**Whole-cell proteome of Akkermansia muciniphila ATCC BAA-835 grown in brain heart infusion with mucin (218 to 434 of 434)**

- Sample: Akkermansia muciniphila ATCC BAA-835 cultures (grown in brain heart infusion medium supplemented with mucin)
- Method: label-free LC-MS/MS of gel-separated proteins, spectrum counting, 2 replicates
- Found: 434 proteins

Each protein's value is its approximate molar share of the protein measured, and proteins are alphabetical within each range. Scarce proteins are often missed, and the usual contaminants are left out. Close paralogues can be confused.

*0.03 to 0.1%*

| gene name | protein |
| --- | --- |
| adk | Adenylate kinase (B2UQN1_AKKM8) |
| ahcY | Adenosylhomocysteinase (B2UR10_AKKM8) |
| Amuc_0025 | Tetratricopeptide TPR_2 repeat protein (B2UL83_AKKM8) |
| Amuc_0026 | Glycosyl hydrolase family 98 putative carbohydrate-binding module domain-containing protein |
| Amuc_0030 | Aminoglycoside phosphotransferase domain-containing protein |
| Amuc_0052 | Hyalurononglucosaminidase (B2ULA9_AKKM8) |
| Amuc_0059 | ATPase AAA-2 domain protein (B2ULB6_AKKM8) |
| Amuc_0064 | 5-oxopent-3-ene-1,2,5-tricarboxylate decarboxylase (B2ULC0_AKKM8) |
| Amuc_0068 | 2-C-methyl-D-erythritol 4-phosphate cytidylyltransferase (B2ULC4_AKKM8) |
| Amuc_0111 | Dihydroorotase, multifunctional complex type (B2ULR2_AKKM8) |
| Amuc_0121 | Sulfatase (B2ULS2_AKKM8) |
| Amuc_0140 | Tyrosine--tRNA ligase (B2ULU0_AKKM8) |
| Amuc_0161 | Mammalian cell entry related domain protein (B2ULW1_AKKM8) |
| Amuc_0165 | Twitching motility protein (B2ULW5_AKKM8) |
| Amuc_0174 | Uncharacterized protein |
| Amuc_0193 | Cysteine desulfurase (B2UM88_AKKM8) |
| Amuc_0201 | Carboxyl transferase (B2UM96_AKKM8) |
| Amuc_0204 | Sodium ion-translocating decarboxylase, beta subunit (B2UM99_AKKM8) |
| Amuc_0206 | Succinate CoA transferase (B2UMA1_AKKM8) |
| Amuc_0219 | Efflux transporter, RND family, MFP subunit (B2UMB3_AKKM8) |
| Amuc_0220 | Transporter, hydrophobe/amphiphile efflux-1 (HAE1) family (B2UMB4_AKKM8) |
| Amuc_0223 | Phosphomethylpyrimidine kinase (B2UMB7_AKKM8) |
| Amuc_0238 | Beta-lactamase domain protein (B2UMD2_AKKM8) |
| Amuc_0242 | Pseudouridine synthase (B2UMD6_AKKM8) |
| Amuc_0289 | Peptidylprolyl isomerase (B2UMS5_AKKM8) |
| Amuc_0290 | Glycoside hydrolase family 2 sugar binding (B2UMS6_AKKM8) |
| Amuc_0316 | TPR repeat-containing protein (B2UMV2_AKKM8) |
| Amuc_0336 | TonB-dependent receptor (B2UMW9_AKKM8) |
| Amuc_0343 | Thiol:disulfide interchange protein-like protein (B2UMX6_AKKM8) |
| Amuc_0392 | Coagulation factor 5/8 type domain protein (B2UNB9_AKKM8) |
| Amuc_0419 | General substrate transporter (B2UNE5_AKKM8) |
| Amuc_0420 | HEAT repeat domain-containing protein |
| Amuc_0431 | Pyruvate kinase (B2UNF7_AKKM8) |
| Amuc_0459 | RNA polymerase, sigma-24 subunit, ECF subfamily (B2UNI5_AKKM8) |
| Amuc_0491 | Sulfatase (B2UNV9_AKKM8) |
| Amuc_0525 | Cycloartenol synthase-like protein (B2UNZ3_AKKM8) |
| Amuc_0530 | Transketolase (B2UNZ8_AKKM8) |
| Amuc_0531 | GreA/GreB family elongation factor (B2UNZ9_AKKM8) |
| Amuc_0539 | Glycoside hydrolase family 2 sugar binding (B2UP07_AKKM8) |
| Amuc_0540 | Cell shape determining protein, MreB/Mrl family (B2UP08_AKKM8) |
| Amuc_0544 | Tetratricopeptide TPR_2 repeat protein (B2UP12_AKKM8) |
| Amuc_0578 | Band 7 protein (B2UPD8_AKKM8) |
| Amuc_0625 | Exo-alpha-sialidase (B2UPI5_AKKM8) |
| Amuc_0627 | Peptidase M60 domain-containing protein |
| Amuc_0631 | FAD-binding domain protein (B2UPJ1_AKKM8) |
| Amuc_0669 | 2-alkenal reductase (B2UPX1_AKKM8) |
| Amuc_0670 | Trypsin-like protein serine protease typically periplasmic contain C-terminal PDZ domain-like protein (B2UPX2_AKKM8) |
| Amuc_0697 | Beta-glucanase (B2UPZ9_AKKM8) |
| Amuc_0703 | Alanine--glyoxylate transaminase (B2UQ05_AKKM8) |
| Amuc_0738 | GMP synthase (glutamine-hydrolyzing) (B2UQ39_AKKM8) |
| Amuc_0744 | Phospho-2-dehydro-3-deoxyheptonate aldolase (B2UQ45_AKKM8) |
| Amuc_0777 | Short-chain dehydrogenase/reductase SDR (B2UQ76_AKKM8) |
| Amuc_0823 | Lipid A deacylase LpxR family protein |
| Amuc_0824 | Beta-galactosidase (B2UQC2_AKKM8) |
| Amuc_0862 | Anaerobic ribonucleoside-triphosphate reductase (B2UQG0_AKKM8) |
| Amuc_0867 | Peptidase M42 family protein (B2UQG5_AKKM8) |
| Amuc_0872 | Acetylornithine and succinylornithine aminotransferase (B2UQH0_AKKM8) |
| Amuc_0875 | Glycoside hydrolase family 16 (B2UQH3_AKKM8) |
| Amuc_0896 | Uroporphyrin-III C-methyltransferase (B2UQJ4_AKKM8) |
| Amuc_0904 | Aconitate hydratase (B2UQK1_AKKM8) |
| Amuc_0920 | Glycosyl hydrolase family 109 protein 2 |
| Amuc_0969 | Galactokinase (B2UQR6_AKKM8) |
| Amuc_1032 | Beta-N-acetylhexosaminidase (B2UQX3_AKKM8) |
| Amuc_1039 | Outer membrane autotransporter barrel domain protein (B2UQY0_AKKM8) |
| Amuc_1053 | Outer membrane protein assembly complex, YaeT protein (B2UQZ4_AKKM8) |
| Amuc_1056 | Ancillary SecYEG translocon subunit/Cell division coordinator CpoB TPR domain-containing protein |
| Amuc_1098 | Type II and III secretion system protein (B2UR39_AKKM8) |
| Amuc_1103 | Glutamyl aminopeptidase (B2UR44_AKKM8) |
| Amuc_1105 | DUF3313 domain-containing protein |
| Amuc_1106 | Peptidase M24 (B2UR47_AKKM8) |
| Amuc_1120 | Glycosyl hydrolase |
| Amuc_1123 | Terpene cyclase/mutase family protein |
| Amuc_1129 | Uncharacterized protein |
| Amuc_1177 | Lipocalin family protein (B2URB7_AKKM8) |
| Amuc_1179 | ABC transporter related (B2URB9_AKKM8) |
| Amuc_1220 | Alpha-N-acetylglucosaminidase (B2URG0_AKKM8) |
| Amuc_1223 | Orotidine 5'-phosphate decarboxylase (B2URG3_AKKM8) |
| Amuc_1238 | MotA/TolQ/ExbB proton channel (B2URH8_AKKM8) |
| Amuc_1240 | Tetratricopeptide TPR_2 repeat protein (B2URI0_AKKM8) |
| Amuc_1246 | PA14 domain-containing protein |
| Amuc_1263 | Nicotinate-nucleotide pyrophosphorylase (B2URK3_AKKM8) |
| Amuc_1283 | Outer membrane autotransporter barrel domain protein (B2URM3_AKKM8) |
| Amuc_1309 | Aldose 1-epimerase (B2URP8_AKKM8) |
| Amuc_1382 | Secretion protein HlyD family protein (B2UKT3_AKKM8) |
| Amuc_1397 | Histidine--tRNA ligase (B2UKU8_AKKM8) |
| Amuc_1413 | Capsular exopolysaccharide family (B2UKW3_AKKM8) |
| Amuc_1414 | Polysaccharide export protein (B2UKW4_AKKM8) |
| Amuc_1443 | Tetratricopeptide repeat protein |
| Amuc_1473 | Uncharacterized protein |
| Amuc_1480 | Peptidase S11 D-alanyl-D-alanine carboxypeptidase 1 (B2UL29_AKKM8) |
| Amuc_1484 | Thioredoxin domain-containing protein |
| Amuc_1498 | Laccase domain-containing protein |
| Amuc_1523 | Prepilin-type N-terminal cleavage/methylation domain-containing protein |
| Amuc_1524 | Prepilin-type N-terminal cleavage/methylation domain-containing protein |
| Amuc_1543 | Formate acetyltransferase (B2ULH7_AKKM8) |
| Amuc_1572 | Citrate synthase (B2ULK6_AKKM8) |
| Amuc_1584 | Type II secretion system protein (B2ULL7_AKKM8) |
| Amuc_1599 | Uncharacterized protein |
| Amuc_1606 | Proton-translocating NADH-quinone oxidoreductase, chain L (B2ULN9_AKKM8) |
| Amuc_1612 | NADH dehydrogenase (Quinone) (B2ULY8_AKKM8) |
| Amuc_1631 | Carboxyl-terminal protease (B2UM07_AKKM8) |
| Amuc_1650 | Acetolactate synthase (B2UM25_AKKM8) |
| Amuc_1686 | Beta-galactosidase (B2UM60_AKKM8) |
| Amuc_1704 | Uncharacterized protein |
| Amuc_1722 | Outer membrane autotransporter barrel domain protein (B2UMI4_AKKM8) |
| Amuc_1741 | UTP--glucose-1-phosphate uridylyltransferase (B2UMK3_AKKM8) |
| Amuc_1759 | Peptidase M20 (B2UMM1_AKKM8) |
| Amuc_1769 | Non-specific serine/threonine protein kinase (B2UMN1_AKKM8) |
| Amuc_1770 | Transcriptional regulator, AsnC family (B2UMN2_AKKM8) |
| Amuc_1801 | Peptidase S15 (B2UN08_AKKM8) |
| Amuc_1812 | Alpha amylase catalytic region (B2UN19_AKKM8) |
| Amuc_1816 | Enolase C-terminal domain-containing protein |
| Amuc_1827 | Pirin domain protein (B2UN34_AKKM8) |
| Amuc_1850 | Alanine racemase (B2UN53_AKKM8) |
| Amuc_1868 | Glycoside hydrolase family 57 (B2UN71_AKKM8) |
| Amuc_1869 | Glycosyl transferase group 1 (B2UN72_AKKM8) |
| Amuc_1941 | Adenylosuccinate lyase (B2UNN8_AKKM8) |
| Amuc_1970 | Vitamin B12-dependent ribonucleotide reductase (B2UNR7_AKKM8) |
| Amuc_1984 | Methylmalonyl-CoA mutase (B2UNS9_AKKM8) |
| Amuc_1995 | Tryptophanase (B2UP35_AKKM8) |
| Amuc_2013 | O-acetylhomoserine/O-acetylserine sulfhydrylase (B2UP52_AKKM8) |
| Amuc_2020 | LAO/AO transport system ATPase (B2UP59_AKKM8) |
| Amuc_2025 | DEAD/DEAH box helicase domain protein (B2UP64_AKKM8) |
| Amuc_2029 | Efflux transporter, RND family, MFP subunit (B2UP68_AKKM8) |
| Amuc_2030 | Transporter, hydrophobe/amphiphile efflux-1 (HAE1) family (B2UP69_AKKM8) |
| Amuc_2042 | Transporter, hydrophobe/amphiphile efflux-1 (HAE1) family (B2UP81_AKKM8) |
| Amuc_2043 | RND efflux system, outer membrane lipoprotein, NodT family (B2UP82_AKKM8) |
| Amuc_2066 | Aldehyde Dehydrogenase (B2UPA5_AKKM8) |
| Amuc_2070 | Catalase (B2UPA8_AKKM8) |
| Amuc_2078 | Capsular exopolysaccharide family (B2UPB6_AKKM8) |
| Amuc_2116 | Alcohol dehydrogenase zinc-binding domain protein (B2UPP7_AKKM8) |
| Amuc_2119 | ATPase associated with various cellular activities AAA_3 (B2UPQ0_AKKM8) |
| Amuc_2133 | Uncharacterized protein |
| Amuc_2136 | Beta-hexosaminidase Amuc_2136 |
| argB | Acetylglutamate kinase |
| argC | N-acetyl-gamma-glutamyl-phosphate reductase |
| argH | Argininosuccinate lyase (B2UQD9_AKKM8) |
| argJ | Arginine biosynthesis bifunctional protein ArgJ (B2UKZ7_AKKM8) |
| aroB | 3-dehydroquinate synthase (B2URF8_AKKM8) |
| aroC | Chorismate synthase |
| asnS | Asparagine--tRNA ligase (B2UPZ1_AKKM8) |
| aspS | Aspartate--tRNA(Asp/Asn) ligase (B2UKU7_AKKM8) |
| carB | Carbamoyl-phosphate synthase large chain (B2URJ1_AKKM8) |
| clpP | ATP-dependent Clp protease proteolytic subunit (B2UQZ2_AKKM8) |
| dapF | Diaminopimelate epimerase (B2ULA2_AKKM8) |
| ddl | D-alanine--D-alanine ligase (B2UPW3_AKKM8) |
| dnaJ | Chaperone protein DnaJ (B2UL09_AKKM8) |
| fhs | Formate--tetrahydrofolate ligase (B2UN63_AKKM8) |
| ftsH | ATP-dependent zinc metalloprotease FtsH |
| fusA | Elongation factor G (B2UMU2_AKKM8) |
| gatA | Glutamyl-tRNA(Gln) amidotransferase subunit A |
| gcvP | Glycine dehydrogenase (decarboxylating) |
| glaB | Alpha-1,3-galactosidase B |
| glnS | Glutamine--tRNA ligase (B2UNE7_AKKM8) |
| glyA | Serine hydroxymethyltransferase (B2UM06_AKKM8) |
| hisD | Histidinol dehydrogenase (B2UMH6_AKKM8) |
| hldD | ADP-L-glycero-D-manno-heptose-6-epimerase (B2UQ57_AKKM8) |
| ileS | Isoleucine--tRNA ligase (B2UM84_AKKM8) |
| ilvD | Dihydroxy-acid dehydratase |
| infC | Translation initiation factor IF-3 (B2UMJ5_AKKM8) |
| leuA | 2-isopropylmalate synthase (B2ULC1_AKKM8) |
| leuB | 3-isopropylmalate dehydrogenase (B2UQ84_AKKM8) |
| leuS | Leucine--tRNA ligase (B2UM29_AKKM8) |
| lysA | Diaminopimelate decarboxylase (B2UQ22_AKKM8) |
| lysS | Lysine--tRNA ligase (B2UQ97_AKKM8) |
| metK | S-adenosylmethionine synthase |
| msrB | Multifunctional fusion protein (B2UQK3_AKKM8) |
| murE | UDP-N-acetylmuramoyl-L-alanyl-D-glutamate--2,6-diaminopimelate ligase (B2UPL3_AKKM8) |
| nuoC | NADH-quinone oxidoreductase subunit C (B2UPT7_AKKM8) |
| nuoD | NADH-quinone oxidoreductase subunit D |
| nusA | Transcription termination/antitermination protein NusA (B2UQQ4_AKKM8) |
| obg | GTPase Obg |
| pdxJ | Pyridoxine 5'-phosphate synthase |
| pgi | Glucose-6-phosphate isomerase (B2UNS2_AKKM8) |
| pheS | Phenylalanine--tRNA ligase alpha subunit (B2UP39_AKKM8) |
| pheT | Phenylalanine--tRNA ligase beta subunit (B2UP38_AKKM8) |
| pnp | Polyribonucleotide nucleotidyltransferase |
| ppk | Polyphosphate kinase (B2UQN5_AKKM8) |
| proS | Proline--tRNA ligase |
| prs | Ribose-phosphate pyrophosphokinase (B2UL20_AKKM8) |
| purD | Phosphoribosylamine--glycine ligase (B2UN65_AKKM8) |
| purL | Phosphoribosylformylglycinamidine synthase subunit PurL (B2UP02_AKKM8) |
| pyrB | Aspartate carbamoyltransferase catalytic subunit |
| pyrC | Dihydroorotase (B2UP66_AKKM8) |
| pyrD | Dihydroorotate dehydrogenase (quinone) |
| recA | Protein RecA (B2UPW5_AKKM8) |
| rho | Transcription termination factor Rho |
| rpsG | Small ribosomal subunit protein uS7 |
| secA | Protein translocase subunit SecA (B2UPV6_AKKM8) |
| secD | Multifunctional fusion protein (B2UL50_AKKM8) |
| serS | Serine--tRNA ligase |
| thiM | Hydroxyethylthiazole kinase |
| thrS | Threonine--tRNA ligase (B2UMJ4_AKKM8) |
| trpS | Tryptophan--tRNA ligase (B2ULC6_AKKM8) |
| valS | Valine--tRNA ligase (B2UMS7_AKKM8) |
| ychF | Ribosome-binding ATPase YchF (B2UNH1_AKKM8) |

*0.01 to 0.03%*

| gene | description |
| --- | --- |
| alaS | Alanine--tRNA ligase |
| Amuc_0036 | YD repeat protein (B2UL94_AKKM8) |
| Amuc_0126 | Uncharacterized protein |
| Amuc_0216 | Enterotoxin |
| Amuc_0371 | Two component regulator propeller domain protein (B2UN98_AKKM8) |
| Amuc_0541 | Ribonuclease, Rne/Rng family (B2UP09_AKKM8) |
| Amuc_0863 | Glycosyl hydrolase family 88 (B2UQG1_AKKM8) |
| Amuc_1008 | Glycoside hydrolase family 31 (B2UQU9_AKKM8) |
| Amuc_1059 | Acriflavin resistance protein (B2UR00_AKKM8) |
| Amuc_1143 | YD repeat protein (B2UR84_AKKM8) |
| Amuc_1258 | Glutamine synthetase catalytic region (B2URJ8_AKKM8) |
| Amuc_1286 | DNA gyrase, A subunit (B2URM6_AKKM8) |
| Amuc_1312 | Peptidase M16 domain protein (B2URQ1_AKKM8) |
| Amuc_1537 | Outer membrane autotransporter barrel domain protein (B2ULH1_AKKM8) |
| Amuc_1565 | Alpha-2-macroglobulin domain protein (B2ULJ9_AKKM8) |
| Amuc_2001 | Putative lipoprotein (B2UP41_AKKM8) |
| gyrB | DNA gyrase subunit B (B2URM5_AKKM8) |
| polA | DNA polymerase I (B2UNN5_AKKM8) |
| rnr | Ribonuclease R (B2UQL2_AKKM8) |
| sigA | RNA polymerase sigma factor SigA (B2UM02_AKKM8) |

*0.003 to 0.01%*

| symbol | protein |
| --- | --- |
| Amuc_2152 | YD repeat protein (B2UPT2_AKKM8) |